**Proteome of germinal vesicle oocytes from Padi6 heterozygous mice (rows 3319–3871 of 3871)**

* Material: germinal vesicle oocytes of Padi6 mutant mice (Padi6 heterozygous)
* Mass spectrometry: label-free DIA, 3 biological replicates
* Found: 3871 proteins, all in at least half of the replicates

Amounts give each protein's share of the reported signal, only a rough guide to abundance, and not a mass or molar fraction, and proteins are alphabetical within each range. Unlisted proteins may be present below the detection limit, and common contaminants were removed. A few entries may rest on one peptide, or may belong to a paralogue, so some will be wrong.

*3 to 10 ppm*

| gene name | description |
| --- | --- |
| Abat | 4-aminobutyrate aminotransferase, mitochondrial |
| Abcf2 | ATP-binding cassette sub-family F member 2 |
| Ablim1 | Actin-binding LIM protein 1 |
| Acad8 | Isobutyryl-CoA dehydrogenase, mitochondrial |
| Acot2 | Acyl-coenzyme A thioesterase 2, mitochondrial |
| Acp4 | Testicular acid phosphatase |
| Akap13 | A-kinase anchor protein 13 |
| Akap8 | A-kinase anchor protein 8 |
| Akt1 | RAC-alpha serine/threonine-protein kinase |
| Akt1s1 | Proline-rich AKT1 substrate 1 |
| Aldh1a1 | Aldehyde dehydrogenase 1A1 |
| Alg1 | Chitobiosyldiphosphodolichol beta-mannosyltransferase |
| Amot | Angiomotin |
| Anapc1 | Anaphase-promoting complex subunit 1 |
| Anapc4 | Anaphase-promoting complex subunit 4 |
| Anks1a | Ankyrin repeat and SAM domain-containing protein 1A |
| Anxa3 | Annexin A3 |
| Ap3m2 | AP-3 complex subunit mu-2 |
| Apba1 | Amyloid-beta A4 precursor protein-binding family A member 1 |
| Arf2 | ADP-ribosylation factor 2 |
| Arid1b | AT-rich interactive domain-containing protein 1B |
| Armc6 | Armadillo repeat-containing protein 6 |
| Arvcf | Splicing regulator ARVCF |
| Ash2l | Set1/Ash2 histone methyltransferase complex subunit ASH2 |
| Asl | Argininosuccinate lyase |
| Atp11b | Phospholipid-transporting ATPase IF |
| Atp7a | Copper-transporting ATPase 1 |
| Atpaf1 | ATP synthase mitochondrial F1 complex assembly factor 1 |
| Aurka | Aurora kinase A |
| B3glct | Beta-1,3-glucosyltransferase |
| Babam2 | BRISC and BRCA1-A complex member 2 |
| Blvrb | Flavin reductase (NADPH) |
| Bmp2k | BMP-2-inducible protein kinase |
| Bphl | Serine hydrolase BPHL |
| Btbd10 | BTB/POZ domain-containing protein 10 |
| C2cd5 | C2 domain-containing protein 5 |
| Camlg | Guided entry of tail-anchored proteins factor CAMLG |
| Capg | Macrophage-capping protein |
| Carmil1 | F-actin-uncapping protein LRRC16A |
| Ccdc126 | Coiled-coil domain-containing protein 126 |
| Ccdc134 | Coiled-coil domain-containing protein 134 |
| Ccdc51 | Mitochondrial potassium channel |
| Ccdc69 | Coiled-coil domain-containing protein 69 |
| Ccdc9 | Coiled-coil domain-containing protein 9 |
| Cd1d1 | Antigen-presenting glycoprotein CD1d1 |
| Cdc23 | Cell division cycle protein 23 homolog |
| Cdc37l1 | Hsp90 co-chaperone Cdc37-like 1 |
| Cdk2 | Cyclin-dependent kinase 2 |
| Cdk5rap1 | Mitochondrial tRNA methylthiotransferase CDK5RAP1 |
| Cdkn2aip | CDKN2A-interacting protein |
| Cep131 | Centrosomal protein of 131 kDa |
| Cep72 | Centrosomal protein of 72 kDa |
| Chaf1b | Chromatin assembly factor 1 subunit B |
| Chd7 | Chromodomain-helicase-DNA-binding protein 7 |
| Chm | Rab proteins geranylgeranyltransferase component A 1 |
| Chuk | Inhibitor of nuclear factor kappa-B kinase subunit alpha |
| Cldnd1 | Claudin domain-containing protein 1 |
| Clptm1l | Lipid scramblase CLPTM1L |
| Colgalt1 | Procollagen galactosyltransferase 1 |
| Cop1 | E3 ubiquitin-protein ligase COP1 |
| Cops7b | COP9 signalosome complex subunit 7b |
| Coq3 | Ubiquinone biosynthesis O-methyltransferase, mitochondrial |
| Coq9 | Ubiquinone biosynthesis protein COQ9, mitochondrial |
| Cpd | Carboxypeptidase D |
| Cpeb3 | Cytoplasmic polyadenylation element-binding protein 3 |
| Cpsf4 | Cleavage and polyadenylation specificity factor subunit 4 |
| Creg1 | Protein CREG1 |
| Cstf3 | Cleavage stimulation factor subunit 3 |
| Ctbp1 | C-terminal-binding protein 1 |
| Ctsh | Pro-cathepsin H |
| Cul5 | Cullin-5 |
| Dbn1 | Drebrin |
| Ddhd2 | Triacylglycerol hydrolase DDHD2 |
| Dhx30 | ATP-dependent RNA helicase DHX30 |
| Dhx40 | Probable ATP-dependent RNA helicase DHX40 |
| Dnajb2 | DnaJ homolog subfamily B member 2 |
| Dnajc21 | DnaJ homolog subfamily C member 21 |
| Dusp14 | Dual specificity protein phosphatase 14 |
| Echdc2 | Enoyl-CoA hydratase domain-containing protein 2, mitochondrial |
| Edem2 | ER degradation-enhancing alpha-mannosidase-like protein 2 |
| Edem3 | ER degradation-enhancing alpha-mannosidase-like protein 3 |
| Eif2d | Eukaryotic translation initiation factor 2D |
| Eif4e2 | Eukaryotic translation initiation factor 4E type 2 |
| Elovl1 | Very long chain fatty acid elongase 1 |
| Elp3 | Elongator complex protein 3 |
| Emd | Emerin |
| Epb41l3 | Band 4.1-like protein 3 |
| Epg5 | Ectopic P granules protein 5 homolog |
| Epn1 | Epsin-1 |
| Epn2 | Epsin-2 |
| Eral1 | GTPase Era, mitochondrial |
| Erbb2 | Receptor tyrosine-protein kinase erbB-2 |
| Evi5 | Ecotropic viral integration site 5 protein |
| Exoc7 | Exocyst complex component 7 |
| Fam98b | Protein FAM98B |
| Fastkd5 | FAST kinase domain-containing protein 5, mitochondrial |
| Fbxl19 | F-box/LRR-repeat protein 19 |
| Fbxl20 | F-box/LRR-repeat protein 20 |
| Fbxo21 | F-box only protein 21 |
| Fbxo40 | F-box only protein 40 |
| Fga | Fibrinogen alpha chain |
| Fgg | Fibrinogen gamma chain |
| Fhl1 | Four and a half LIM domains protein 1 |
| Fmo3 | Flavin-containing monooxygenase 3 |
| Fnip1 | Folliculin-interacting protein 1 |
| Foxj3 | Forkhead box protein J3 |
| Foxo3 | Forkhead box protein O3 |
| Frmd8 | FERM domain-containing protein 8 |
| Fsd1l | FSD1-like protein |
| Fundc1 | FUN14 domain-containing protein 1 |
| Fyb2 | FYN-binding protein 2 |
| Fyco1 | FYVE and coiled-coil domain-containing protein 1 |
| Gabarapl2 | Gamma-aminobutyric acid receptor-associated protein-like 2 |
| Galnt1 | Polypeptide N-acetylgalactosaminyltransferase 1 |
| Galnt2 | Polypeptide N-acetylgalactosaminyltransferase 2 |
| Gins3 | DNA replication complex GINS protein PSF3 |
| Gipc1 | PDZ domain-containing protein GIPC1 |
| Gja4 | Gap junction alpha-4 protein |
| Gmip | GEM-interacting protein |
| Gpat3 | Glycerol-3-phosphate acyltransferase 3 |
| Gpbp1 | Vasculin |
| Grb10 | Growth factor receptor-bound protein 10 |
| Gripap1 | GRIP1-associated protein 1 |
| Gsk3a | Glycogen synthase kinase-3 alpha |
| Gsk3b | Glycogen synthase kinase-3 beta |
| Gstm1 | Glutathione S-transferase Mu 1 |
| Gtf2e1 | General transcription factor IIE subunit 1 |
| Gtf2e2 | General transcription factor IIE subunit 2 |
| Gtf2f1 | General transcription factor IIF subunit 1 |
| Gxylt1 | Glucoside xylosyltransferase 1 |
| H2-D1 | H-2 class I histocompatibility antigen, D-K alpha chain |
| Hacd2 | Very-long-chain (3R)-3-hydroxyacyl-CoA dehydratase 2 |
| Hace1 | E3 ubiquitin-protein ligase HACE1 |
| Hcfc1 | Host cell factor 1 |
| Hdhd3 | Haloacid dehalogenase-like hydrolase domain-containing protein 3 |
| Heatr5b | HEAT repeat-containing protein 5B |
| Heph | Hephaestin |
| Hmg20a | High mobility group protein 20A |
| Hmgn2 | Non-histone chromosomal protein HMG-17 |
| Hnrnpll | Heterogeneous nuclear ribonucleoprotein L-like |
| Hps5 | BLOC-2 complex member HPS5 |
| Hpx | Hemopexin |
| Hsf2bp | Heat shock factor 2-binding protein |
| Hspa12a | Heat shock 70 kDa protein 12A |
| Htatip2 | Protein HTATIP2 |
| Ilkap | Integrin-linked kinase-associated serine/threonine phosphatase 2C |
| Inpp1 | Inositol polyphosphate 1-phosphatase |
| Inpp5f | Phosphatidylinositide phosphatase SAC2 |
| Ipp | Actin-binding protein IPP |
| Iqgap2 | Ras GTPase-activating-like protein IQGAP2 |
| Itih3 | Inter-alpha-trypsin inhibitor heavy chain H3 |
| Jak1 | Tyrosine-protein kinase JAK1 |
| Kctd5 | BTB/POZ domain-containing protein KCTD5 |
| Kif16b | Kinesin-like protein KIF16B |
| Kif2c | Kinesin-like protein KIF2C |
| Kpna4 | Importin subunit alpha-3 |
| Krt18 | Keratin, type I cytoskeletal 18 |
| Lamc2 | Laminin subunit gamma-2 |
| Lars2 | Probable leucine--tRNA ligase, mitochondrial |
| Ldlrap1 | Low density lipoprotein receptor adapter protein 1 |
| Lemd2 | LEM domain-containing protein 2 |
| Leo1 | RNA polymerase-associated protein LEO1 |
| Lgals1 | Galectin-1 |
| Lgals3 | Galectin-3 |
| Lig3 | DNA ligase 3 |
| Limk1 | LIM domain kinase 1 |
| Ltbp1 | Latent-transforming growth factor beta-binding protein 1 |
| Ltn1 | E3 ubiquitin-protein ligase listerin |
| Maco1 | Macoilin |
| Maip1 | m-AAA protease-interacting protein 1, mitochondrial |
| Map3k20 | Mitogen-activated protein kinase kinase kinase 20 |
| Map3k5 | Mitogen-activated protein kinase kinase kinase 5 |
| Mapda | N6-Methyl-AMP deaminase |
| Mapk8ip3 | C-Jun-amino-terminal kinase-interacting protein 3 |
| Mapre3 | Microtubule-associated protein RP/EB family member 3 |
| Marchf7 | E3 ubiquitin-protein ligase MARCHF7 |
| Mast4 | Microtubule-associated serine/threonine-protein kinase 4 |
| Mavs | Mitochondrial antiviral-signaling protein |
| Mccc1 | Methylcrotonoyl-CoA carboxylase subunit alpha, mitochondrial |
| Mccc2 | Methylcrotonoyl-CoA carboxylase beta chain, mitochondrial |
| Mcts1 | Malignant T-cell-amplified sequence 1 |
| Med1 | Mediator of RNA polymerase II transcription subunit 1 |
| Mest | Mesoderm-specific transcript protein |
| Mettl8 | tRNA N(3)-cytidine methyltransferase METTL8, mitochondrial |
| Mfn2 | Mitofusin-2 |
| Mfsd1 | Lysosomal dipeptide transporter MFSD1 |
| Mfsd6 | Major facilitator superfamily domain-containing protein 6 |
| Mgrn1 | E3 ubiquitin-protein ligase MGRN1 |
| Mipep | Mitochondrial intermediate peptidase |
| Mlh1 | DNA mismatch repair protein Mlh1 |
| Mov10 | Putative helicase MOV-10 |
| Mrpl14 | Large ribosomal subunit protein uL14m |
| Mrpl19 | Large ribosomal subunit protein bL19m |
| Mrpl4 | Large ribosomal subunit protein uL4m |
| Mrpl41 | Large ribosomal subunit protein mL41 |
| Mrpl44 | Large ribosomal subunit protein mL44 |
| Mrpl46 | Large ribosomal subunit protein mL46 |
| Mrpl48 | Large ribosomal subunit protein mL48 |
| Mrps18a | Large ribosomal subunit protein mL66 |
| Mrps7 | Small ribosomal subunit protein uS7m |
| Mtnd1 | NADH-ubiquinone oxidoreductase chain 1 |
| Mttp | Microsomal triglyceride transfer protein large subunit |
| Mvb12b | Multivesicular body subunit 12B |
| Myo1d | Unconventional myosin-Id |
| Myo9b | Unconventional myosin-IXb |
| Naa20 | N-alpha-acetyltransferase 20 |
| Naaa | N-acylethanolamine-hydrolyzing acid amidase |
| Ndc80 | Kinetochore protein NDC80 homolog |
| Nectin3 | Nectin-3 |
| Nek1 | Serine/threonine-protein kinase Nek1 |
| Neo1 | Neogenin |
| Nfkb2 | Nuclear factor NF-kappa-B p100 subunit |
| Ninj1 | Ninjurin-1 |
| Nit1 | Deaminated glutathione amidase |
| Nsun4 | 5-cytosine rRNA methyltransferase NSUN4 |
| Ntaq1 | Protein N-terminal glutamine amidohydrolase |
| Nudt9 | ADP-ribose pyrophosphatase, mitochondrial |
| Numa1 | Nuclear mitotic apparatus protein 1 |
| Nxf1 | Nuclear RNA export factor 1 |
| Oard1 | ADP-ribose glycohydrolase OARD1 |
| Ocln | Occludin |
| Orc3 | Origin recognition complex subunit 3 |
| Orc4 | Origin recognition complex subunit 4 |
| Ormdl1 | ORM1-like protein 1 |
| Otub2 | Ubiquitin thioesterase OTUB2 |
| P01631 | Ig kappa chain V-II region 26-10 |
| Paat | ATPase PAAT |
| Padi2 | Protein-arginine deiminase type-2 |
| Paf1 | RNA polymerase II-associated factor 1 homolog |
| Palld | Palladin |
| Pan2 | PAN2-PAN3 deadenylation complex catalytic subunit Pan2 |
| Papola | Poly(A) polymerase alpha |
| Pdcl3 | Phosducin-like protein 3 |
| Pdxk | Pyridoxal kinase |
| Pepd | Xaa-Pro dipeptidase |
| Pex16 | Peroxisomal membrane protein PEX16 |
| Pgap1 | GPI inositol-deacylase |
| Pi4k2b | Phosphatidylinositol 4-kinase type 2-beta |
| Pick1 | PRKCA-binding protein |
| Pih1d1 | PIH1 domain-containing protein 1 |
| Pik3c2a | Phosphatidylinositol 4-phosphate 3-kinase C2 domain-containing subunit alpha |
| Pik3ca | Phosphatidylinositol 4,5-bisphosphate 3-kinase catalytic subunit alpha isoform |
| Pik3cb | Phosphatidylinositol 4,5-bisphosphate 3-kinase catalytic subunit beta isoform |
| Plcg1 | 1-phosphatidylinositol 4,5-bisphosphate phosphodiesterase gamma-1 |
| Plekha3 | Pleckstrin homology domain-containing family A member 3 |
| Plscr1 | Phospholipid scramblase 1 |
| Plxna2 | Plexin-A2 |
| Polr2h | DNA-directed RNA polymerases I, II, and III subunit RPABC3 |
| Ppil4 | Peptidyl-prolyl cis-trans isomerase-like 4 |
| Ppm1g | Protein phosphatase 1G |
| Ppp3r1 | Calcineurin subunit B type 1 |
| Ppp4r3a | Serine/threonine-protein phosphatase 4 regulatory subunit 3A |
| Ppp6r2 | Serine/threonine-protein phosphatase 6 regulatory subunit 2 |
| Prim2 | DNA primase large subunit |
| Prmt3 | Protein arginine N-methyltransferase 3 |
| Proz | Vitamin K-dependent protein Z |
| Prps1 | Ribose-phosphate pyrophosphokinase 1 |
| Prrc1 | Protein PRRC1 |
| Prxl2b | Prostamide/prostaglandin F synthase |
| Psen2 | Presenilin-2 |
| Psmg2 | Proteasome assembly chaperone 2 |
| Psmg3 | Proteasome assembly chaperone 3 |
| Psrc1 | Proline/serine-rich coiled-coil protein 1 |
| Ptcd2 | Pentatricopeptide repeat-containing protein 2, mitochondrial |
| Ptk7 | Inactive tyrosine-protein kinase 7 |
| Purb | Transcriptional regulator protein Pur-beta |
| Pusl1 | tRNA pseudouridine synthase-like 1 |
| R3hdm2 | R3H domain-containing protein 2 |
| Rab31 | Ras-related protein Rab-31 |
| Rabep2 | Rab GTPase-binding effector protein 2 |
| Ralb | Ras-related protein Ral-B |
| Ralgps2 | Ras-specific guanine nucleotide-releasing factor RalGPS2 |
| Rasa2 | Ras GTPase-activating protein 2 |
| Rbm12 | RNA-binding protein 12 |
| Rbm25 | RNA-binding protein 25 |
| Rbm28 | RNA-binding protein 28 |
| Rbm44 | RNA-binding protein 44 |
| Reps1 | RalBP1-associated Eps domain-containing protein 1 |
| Rhog | Rho-related GTP-binding protein RhoG |
| Rimoc1 | RAB7A-interacting MON1-CCZ1 complex subunit 1 |
| Rint1 | RAD50-interacting protein 1 |
| Rmc1 | Regulator of MON1-CCZ1 complex |
| Rmnd5a | E3 ubiquitin-protein ligase RMND5A |
| Rnf214 | RING finger protein 214 |
| Rnf216 | E3 ubiquitin-protein ligase RNF216 |
| Rprd1b | Regulation of nuclear pre-mRNA domain-containing protein 1B |
| Rsc1a1 | Regulatory solute carrier protein family 1 member 1 |
| Saraf | Store-operated calcium entry-associated regulatory factor |
| Sart1 | U4/U6.U5 tri-snRNP-associated protein 1 |
| Scyl2 | SCY1-like protein 2 |
| Sdf4 | 45 kDa calcium-binding protein |
| Sdhaf3 | Succinate dehydrogenase assembly factor 3, mitochondrial |
| Sec14l2 | SEC14-like protein 2 |
| Seh1l | Nucleoporin SEH1 |
| Sf3b5 | Splicing factor 3B subunit 5 |
| Sfxn2 | Sideroflexin-2 |
| Sgsm3 | Small G protein signaling modulator 3 |
| Sin3b | Paired amphipathic helix protein Sin3b |
| Slc1a5 | Neutral amino acid transporter B(0) |
| Slc25a19 | Mitochondrial thiamine pyrophosphate carrier |
| Slc25a40 | Mitochondrial glutathione transporter SLC25A40 |
| Slc27a4 | Long-chain fatty acid transport protein 4 |
| Slc38a10 | Solute carrier family 38 member 10 |
| Slc39a1 | Zinc transporter ZIP1 |
| Slc39a10 | Zinc transporter ZIP10 |
| Slc4a2 | Anion exchange protein 2 |
| Slc4a8 | Electroneutral sodium bicarbonate exchanger 1 |
| Slc6a6 | Sodium- and chloride-dependent taurine transporter |
| Slc6a9 | Sodium- and chloride-dependent glycine transporter 1 |
| Slk | STE20-like serine/threonine-protein kinase |
| Smarca5 | SWI/SNF-related matrix-associated actin-dependent regulator of chromatin subfamily A member 5 |
| Smg1 | Serine/threonine-protein kinase SMG1 |
| Smg9 | Nonsense-mediated mRNA decay factor SMG9 |
| Smpd1 | Sphingomyelin phosphodiesterase |
| Smpd4 | Sphingomyelin phosphodiesterase 4 |
| Smu1 | WD40 repeat-containing protein SMU1 |
| Smyd3 | Histone-lysine N-methyltransferase SMYD3 |
| Snrpb2 | U2 small nuclear ribonucleoprotein B'' |
| Snrpf | Small nuclear ribonucleoprotein F |
| Snw1 | SNW domain-containing protein 1 |
| Snx2 | Sorting nexin-2 |
| Son | Protein SON |
| Spg21 | Maspardin |
| Spp2 | Secreted phosphoprotein 24 |
| Spryd4 | SPRY domain-containing protein 4 |
| Sqstm1 | Sequestosome-1 |
| Srp19 | Signal recognition particle 19 kDa protein |
| Srpra | Signal recognition particle receptor subunit alpha |
| Strbp | Spermatid perinuclear RNA-binding protein |
| Stx2 | Syntaxin-2 |
| Sult4a1 | Sulfotransferase 4A1 |
| Svil | Supervillin |
| Syce2 | Synaptonemal complex central element protein 2 |
| Sycp2l | Synaptonemal complex protein 2-like |
| Sytl2 | Synaptotagmin-like protein 2 |
| Tatdn1 | Deoxyribonuclease TATDN1 |
| Tbc1d14 | TBC1 domain family member 14 |
| Tbc1d17 | TBC1 domain family member 17 |
| Tbc1d20 | TBC1 domain family member 20 |
| Tbl2 | Transducin beta-like protein 2 |
| Tcerg1 | Transcription elongation regulator 1 |
| Tcf25 | Ribosome quality control complex subunit TCF25 |
| Tdrd5 | Tudor domain-containing protein 5 |
| Tent5b | Terminal nucleotidyltransferase 5B |
| Tep1 | Telomerase protein component 1 |
| Tfip11 | Tuftelin-interacting protein 11 |
| Them4 | Acyl-coenzyme A thioesterase THEM4 |
| Thyn1 | Thymocyte nuclear protein 1 |
| Tinf2 | TERF1-interacting nuclear factor 2 |
| Tiprl | TIP41-like protein |
| Tjp2 | Tight junction protein 2 |
| Tlcd1 | TLC domain-containing protein 1 |
| Tln2 | Talin-2 |
| Tmed4 | Transmembrane emp24 domain-containing protein 4 |
| Tmem259 | Membralin |
| Tmem47 | Transmembrane protein 47 |
| Tmem50b | Transmembrane protein 50B |
| Tmod2 | Tropomodulin-2 |
| Tnpo3 | Transportin-3 |
| Tom1 | Target of Myb1 membrane trafficking protein |
| Top2a | DNA topoisomerase 2-alpha |
| Tor2a | Torsin-2A |
| Tprn | Taperin |
| Trappc6b | Trafficking protein particle complex subunit 6B |
| Trim25 | E3 ubiquitin/ISG15 ligase TRIM25 |
| Trim41 | E3 ubiquitin-protein ligase TRIM41 |
| Trim71 | E3 ubiquitin-protein ligase TRIM71 |
| Triobp | TRIO and F-actin-binding protein |
| Trip4 | Activating signal cointegrator 1 |
| Trpm7 | Transient receptor potential cation channel subfamily M member 7 |
| Trps1 | Zinc finger transcription factor Trps1 |
| Tsc1 | Hamartin |
| Tspan33 | Tetraspanin-33 |
| Ttc39a | Tetratricopeptide repeat protein 39A |
| Ttn | Titin |
| Ttr | Transthyretin |
| Ubp1 | Upstream-binding protein 1 |
| Ubr5 | E3 ubiquitin-protein ligase UBR5 |
| Ubr7 | Putative E3 ubiquitin-protein ligase UBR7 |
| Ubxn2b | UBX domain-containing protein 2B |
| Uevld | Ubiquitin-conjugating enzyme E2 variant 3 |
| Usp16 | Ubiquitin carboxyl-terminal hydrolase 16 |
| Usp2 | Ubiquitin carboxyl-terminal hydrolase 2 |
| Usp38 | Ubiquitin carboxyl-terminal hydrolase 38 |
| Virma | Protein virilizer homolog |
| Vmp1 | Vacuole membrane protein 1 |
| Vps26c | Vacuolar protein sorting-associated protein 26C |
| Vps36 | Vacuolar protein-sorting-associated protein 36 |
| Vrtn | Vertnin |
| Wbp11 | WW domain-binding protein 11 |
| Wdr4 | tRNA (guanine-N(7)-)-methyltransferase non-catalytic subunit WDR4 |
| Wdr76 | WD repeat-containing protein 76 |
| Wdr91 | WD repeat-containing protein 91 |
| Wwp2 | NEDD4-like E3 ubiquitin-protein ligase WWP2 |
| Xylb | Xylulose kinase |
| Yif1a | Protein YIF1A |
| Yme1l1 | ATP-dependent zinc metalloprotease YME1L1 |
| Zap70 | Tyrosine-protein kinase ZAP-70 |
| Zc2hc1a | Zinc finger C2HC domain-containing protein 1A |
| Zc3h14 | Zinc finger CCCH domain-containing protein 14 |
| Zc3h18 | Zinc finger CCCH domain-containing protein 18 |
| Zfyve21 | Zinc finger FYVE domain-containing protein 21 |
| Znf638 | Zinc finger protein 638 |
| Zyx | Zyxin |

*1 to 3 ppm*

| gene | description |
| --- | --- |
| Abhd5 | 1-acylglycerol-3-phosphate O-acyltransferase ABHD5 |
| Acd | Adrenocortical dysplasia protein |
| Akap10 | A-kinase anchor protein 10, mitochondrial |
| Apoa4 | Apolipoprotein A-IV |
| Apoc1 | Apolipoprotein C-I |
| Asns | Asparagine synthetase [glutamine-hydrolyzing] |
| Avl9 | Late secretory pathway protein AVL9 homolog |
| Bag5 | BAG family molecular chaperone regulator 5 |
| Bloc1s5 | Biogenesis of lysosome-related organelles complex 1 subunit 5 |
| Btbd9 | BTB/POZ domain-containing protein 9 |
| Cacna2d1 | Voltage-dependent calcium channel subunit alpha-2/delta-1 |
| Capn5 | Calpain-5 |
| Cd276 | CD276 antigen |
| Chn1 | N-chimaerin |
| Chtop | Chromatin target of PRMT1 protein |
| Cspg5 | Chondroitin sulfate proteoglycan 5 |
| Cux1 | Protein CASP |
| Dcbld2 | Discoidin, CUB and LCCL domain-containing protein 2 |
| Dipk1b | Divergent protein kinase domain 1B |
| Edrf1 | Erythroid differentiation-related factor 1 |
| Efhc2 | EF-hand domain-containing family member C2 |
| Enpp1 | Ectonucleotide pyrophosphatase/phosphodiesterase family member 1 |
| Enpp3 | Ectonucleotide pyrophosphatase/phosphodiesterase family member 3 |
| Evpl | Envoplakin |
| Fam50a | Protein FAM50A |
| Fbxo33 | F-box only protein 33 |
| Flcn | Folliculin |
| Fn1 | Fibronectin |
| Gemin2 | Gem-associated protein 2 |
| Gga2 | ADP-ribosylation factor-binding protein GGA2 |
| Gpr180 | Integral membrane protein GPR180 |
| Gtpbp6 | Putative GTP-binding protein 6 |
| Haus8 | HAUS augmin-like complex subunit 8 |
| Hax1 | HCLS1-associated protein X-1 |
| Hps3 | BLOC-2 complex member HPS3 |
| Hrob | Homologous recombination OB-fold protein |
| Ikbkg | NF-kappa-B essential modulator |
| Irf3 | Interferon regulatory factor 3 |
| Jag1 | Protein jagged-1 |
| Josd2 | Josephin-2 |
| Kctd9 | BTB/POZ domain-containing protein KCTD9 |
| Ksr1 | Kinase suppressor of Ras 1 |
| Lig4 | DNA ligase 4 |
| Limd1 | LIM domain-containing protein 1 |
| Map3k4 | Mitogen-activated protein kinase kinase kinase 4 |
| Mcmbp | Mini-chromosome maintenance complex-binding protein |
| Mcub | Calcium uniporter regulatory subunit MCUb, mitochondrial |
| Med6 | Mediator of RNA polymerase II transcription subunit 6 |
| Mgat1 | Alpha-1,3-mannosyl-glycoprotein 2-beta-N-acetylglucosaminyltransferase |
| Micall2 | MICAL-like protein 2 |
| Mpc2 | Mitochondrial pyruvate carrier 2 |
| Mreg | Melanoregulin |
| Mrpl17 | Large ribosomal subunit protein bL17m |
| Mrpl2 | Large ribosomal subunit protein uL2m |
| Mrpl30 | Large ribosomal subunit protein uL30m |
| Mrps15 | Small ribosomal subunit protein uS15m |
| Mrps6 | Small ribosomal subunit protein bS6m |
| Mrps9 | Small ribosomal subunit protein uS9m |
| Mthfs | 5-formyltetrahydrofolate cyclo-ligase |
| Mtnd4 | NADH-ubiquinone oxidoreductase chain 4 |
| Mtss1 | Protein MTSS 1 |
| Mug1 | Murinoglobulin-1 |
| Mybbp1a | Myb-binding protein 1A |
| Nat10 | RNA cytidine acetyltransferase |
| Nat9 | Alpha/beta-tubulin-N-acetyltransferase 9 |
| Ncbp1 | Nuclear cap-binding protein subunit 1 |
| Ndufaf6 | NADH dehydrogenase (ubiquinone) complex I, assembly factor 6 |
| Nefl | Neurofilament light polypeptide |
| Nelfb | Negative elongation factor B |
| Nfyb | Nuclear transcription factor Y subunit beta |
| Nfyc | Nuclear transcription factor Y subunit gamma |
| Ngrn | Neugrin |
| Notch2 | Neurogenic locus notch homolog protein 2 |
| Nptx2 | Neuronal pentraxin-2 |
| Nsd1 | Histone-lysine N-methyltransferase, H3 lysine-36 specific |
| Nusap1 | Nucleolar and spindle-associated protein 1 |
| Ofd1 | Centriole and centriolar satellite protein OFD1 |
| Orc2 | Origin recognition complex subunit 2 |
| P01756 | Ig heavy chain V region MOPC 104E |
| Pak1ip1 | p21-activated protein kinase-interacting protein 1 |
| Pals1 | Protein PALS1 |
| Panx1 | Pannexin-1 |
| Parn | Poly(A)-specific ribonuclease PARN |
| Patj | InaD-like protein |
| Pcid2 | PCI domain-containing protein 2 |
| Pfkm | ATP-dependent 6-phosphofructokinase, muscle type |
| Phf14 | PHD finger protein 14 |
| Pigb | GPI alpha-1,2-mannosyltransferase 3 |
| Pkmyt1 | Membrane-associated tyrosine- and threonine-specific cdc2-inhibitory kinase |
| Plin4 | Perilipin-4 |
| Pmf1 | Polyamine-modulated factor 1 |
| Pnn | Pinin |
| Pnpt1 | Polyribonucleotide nucleotidyltransferase 1, mitochondrial |
| Ppef1 | Serine/threonine-protein phosphatase with EF-hands 1 |
| Ppp2r5e | Serine/threonine-protein phosphatase 2A 56 kDa regulatory subunit epsilon isoform |
| Prkacb | cAMP-dependent protein kinase catalytic subunit beta |
| Prpf4 | U4/U6 small nuclear ribonucleoprotein Prp4 |
| Prr14 | Proline-rich protein 14 |
| Ptprm | Receptor-type tyrosine-protein phosphatase mu |
| Q9CPS8 | Small membrane A-kinase anchor protein |
| Rapgef2 | Rap guanine nucleotide exchange factor 2 |
| Rbm42 | RNA-binding protein 42 |
| Rcc1 | Regulator of chromosome condensation |
| Rel | Proto-oncogene c-Rel |
| Resf1 | Retroelement silencing factor 1 |
| Rnf2 | E3 ubiquitin-protein ligase RING2 |
| Rp2 | Protein XRP2 |
| Rubcn | Run domain Beclin-1-interacting and cysteine-rich domain-containing protein |
| Rwdd1 | RWD domain-containing protein 1 |
| Saal1 | Protein SAAL1 |
| Scrib | Protein scribble homolog |
| Sfxn5 | Sideroflexin-5 |
| Sidt1 | SID1 transmembrane family member 1 |
| Sin3a | Paired amphipathic helix protein Sin3a |
| Slc9a1 | Sodium/hydrogen exchanger 1 |
| Smap | Small acidic protein |
| Snapin | SNARE-associated protein Snapin |
| Sord | Sorbitol dehydrogenase |
| Spag9 | C-Jun-amino-terminal kinase-interacting protein 4 |
| Specc1 | Cytospin-B |
| Spg7 | Mitochondrial inner membrane m-AAA protease component paraplegin |
| Stk31 | Serine/threonine-protein kinase 31 |
| Suclg2 | Succinate--CoA ligase [GDP-forming] subunit beta, mitochondrial |
| Syn1 | Synapsin-1 |
| Syn2 | Synapsin-2 |
| Tbc1d13 | TBC1 domain family member 13 |
| Tcea3 | Transcription elongation factor A protein 3 |
| Thoc6 | THO complex subunit 6 homolog |
| Tmbim6 | Bax inhibitor 1 |
| Tmem164 | Transmembrane protein 164 |
| Tmem214 | Transmembrane protein 214 |
| Tmem65 | Transmembrane protein 65 |
| Tmem87a | Transmembrane protein 87A |
| Tmf1 | TATA element modulatory factor |
| Tnip1 | TNFAIP3-interacting protein 1 |
| Tpk1 | Thiamine pyrophosphokinase 1 |
| Trim33 | E3 ubiquitin-protein ligase TRIM33 |
| Utp18 | U3 small nucleolar RNA-associated protein 18 homolog |
| Vps18 | Vacuolar protein sorting-associated protein 18 homolog |
| Vps33a | Vacuolar protein sorting-associated protein 33A |
| Vps50 | Syndetin |
| Wdr77 | Methylosome protein WDR77 |
| Wdr90 | WD repeat-containing protein 90 |
| Wee2 | Wee1-like protein kinase 2 |
| Zmynd10 | Zinc finger MYND domain-containing protein 10 |
| Zng1 | Zinc-regulated GTPase metalloprotein activator 1 |
| Zswim8 | Zinc finger SWIM domain-containing protein 8 |
| Zup1 | Zinc finger-containing ubiquitin peptidase 1 |

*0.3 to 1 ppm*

| gene name | description |
| --- | --- |
| Mthfr | Methylenetetrahydrofolate reductase (NADPH) |